Danio rerio paip1 Polyadenylate-binding protein-interacting protein 1

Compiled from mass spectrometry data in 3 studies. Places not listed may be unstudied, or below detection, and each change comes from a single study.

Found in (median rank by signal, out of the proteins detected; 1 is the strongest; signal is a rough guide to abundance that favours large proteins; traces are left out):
sperm — rank 2700 of 4700 (1 study)
ventricle — rank 3400 of 5000 (1 study)
PAC2 cells — rank 4100 of 6400 (1 study)

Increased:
day 14 (stationary phase) vs day 8 (exponential phase) — zebrafish PAC2 embryonic cell line cultured cells — 1.8x (n=4)